**Chlorocebus sabaeus Peroxiredoxin (PRDX5)**

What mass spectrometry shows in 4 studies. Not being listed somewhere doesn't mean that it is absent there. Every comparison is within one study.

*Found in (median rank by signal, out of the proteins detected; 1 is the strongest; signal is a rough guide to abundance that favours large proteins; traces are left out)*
COS-7 cells  #68 of 7900 (1 study)
Vero E6 cells  #170 of 5100 (2 studies, 140 to 210)
Vero E6 cells (Chlorocebus sabaeus with Severe acute respiratory syndrome coronavirus 2)  #930 of 4300 (3 studies, 160 to 950)